Pseudomonas aeruginosa maiA – Maleylacetoacetate isomerase [P57109]

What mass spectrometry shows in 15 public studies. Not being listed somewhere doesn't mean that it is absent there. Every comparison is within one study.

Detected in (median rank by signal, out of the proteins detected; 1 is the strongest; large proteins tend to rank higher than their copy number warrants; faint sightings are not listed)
  cultured cells — no. 530 of 3000 (11 studies, middle half 440 to 680)
  cultured cells (Pseudomonas aeruginosa with Pseudomonas phage phiKZ) — no. 1500 of 3000 (2 studies, 910 to 2100)
  cultured cells (Pseudomonas aeruginosa with Pseudomonas phage WCHPA-P1) — no. 2200 of 3400 (1 study)

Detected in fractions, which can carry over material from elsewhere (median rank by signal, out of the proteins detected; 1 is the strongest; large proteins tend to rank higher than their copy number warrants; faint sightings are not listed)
  cultured cells, membranes — no. 600 of 3600 (1 study)

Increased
  Pseudomonas aeruginosa clinical isolate LESB58 grown in cation-adjusted Mueller-Hinton broth | hydrogen peroxide (2 h) vs untreated 2 h control | 1.7× (n=4)

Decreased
  Pseudomonas aeruginosa clinical isolate LESB58 grown in cation-adjusted Mueller-Hinton broth | carbenicillin (4 h) vs untreated 4 h control | 1.9× (n=4)
  Pseudomonas aeruginosa UCBPP-PA14 cells in MOPS minimal medium | nutrient-replete growth vs 48 h nitrogen starvation | 7.4× (n=4)

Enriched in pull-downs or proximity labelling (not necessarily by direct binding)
  probe-labelled, biotin-enriched proteins from Pseudomonas aeruginosa PAO1 cells | heme probe IW39 vs DMSO, cells grown in LB medium | 3.3× (n=4)
  probe-labelled, biotin-enriched proteins from Pseudomonas aeruginosa PAO1 cells | heme probe IW39 vs DMSO, cells grown in minimal medium | 2.8× (n=4)